# Receptor-type tyrosine-protein phosphatase alpha (Ptpra) in Rattus norvegicus

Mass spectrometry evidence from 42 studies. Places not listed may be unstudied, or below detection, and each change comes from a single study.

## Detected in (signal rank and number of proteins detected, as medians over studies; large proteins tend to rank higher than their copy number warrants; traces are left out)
- cerebellar white matter — rank 1100 of 4900 (1 study)
- cerebellum molecular layer — rank 1200 of 5100 (1 study)
- nucleus accumbens — rank 1600 of 5900 (2 studies, 1400 to 1800)
- lateral septum — rank 1400 of 3800 (1 study)
- blood — rank 840 of 1400 (1 study)
- medial prefrontal cortex — rank 1600 of 4500 (1 study)
- trigeminal ganglion — rank 1700 of 4800 (1 study)
- frontal cortex — rank 1800 of 5800 (2 studies, 1600 to 2000)
- spinal cord — rank 1800 of 5500 (4 studies, 810 to 2600)
- hippocampus — rank 1800 of 4800 (7 studies, 1100 to 2100)
- neurointermediate lobe of pituitary — rank 2200 of 7400 (2 studies)
- bone marrow mesenchymal stromal cells — rank 2200 of 7300 (1 study)
- lung — rank 2300 of 7600 (2 studies, 1700 to 3000)
- brain — rank 1700 of 3300 (5 studies, 1400 to 2100)
- glomerulus — rank 2500 of 6200 (1 study)
- R28 cells — rank 2000 of 4200 (1 study)
- medial amygdala — rank 2200 of 4500 (1 study)
- prostate — rank 2100 of 3900 (1 study)
- neocortex — rank 2000 of 3300 (1 study)
- cerebral cortex — rank 2400 of 3900 (1 study)
- kidney — rank 3100 of 6200 (4 studies, 1700 to 3300)
- left atrium — rank 3200 of 5600 (1 study)
- right atrium — rank 3300 of 5700 (1 study)
- primitive heart tube — rank 3700 of 7100 (1 study)
- kidney tubules — rank 3400 of 5900 (1 study)
- submandibular gland — rank 3200 of 4700 (1 study)
- heart — rank 3900 of 6500 (2 studies, 3900 to 4000)
- left ventricle — rank 3600 of 5400 (1 study)
- heart primordium — rank 4400 of 7200 (1 study)
- cultured neuronal cells — rank 4200 of 6300 (1 study)
- INS-1E cells — rank 6600 of 10000 (1 study)

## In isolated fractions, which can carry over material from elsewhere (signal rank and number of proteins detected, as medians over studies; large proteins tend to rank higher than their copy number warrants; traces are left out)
- L6 myoblasts, membranes — rank 960 of 6200 (1 study)
- hippocampus, synaptoneurosomes — rank 1000 of 3800 (1 study)
- frontal cortex, synaptosomes — rank 1400 of 6700 (1 study)

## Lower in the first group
- 3 days of differentiation vs undifferentiated myoblasts — membrane-enriched fraction of rat L6 myoblast cell line differentiated into myotubes — 1.8x (n=3)
- 7-day myotubes vs undifferentiated myoblasts — membrane-enriched fraction of rat L6 myoblast cell line differentiated into myotubes — 2.2x (n=3)

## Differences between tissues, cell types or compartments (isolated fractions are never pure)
- nucleus vs total lysate — Rattus norvegicus INS-1E cells — 2.2x higher (n=3)
- liver vs brain — Rattus norvegicus — 9.9x lower (n=8, technical repeats)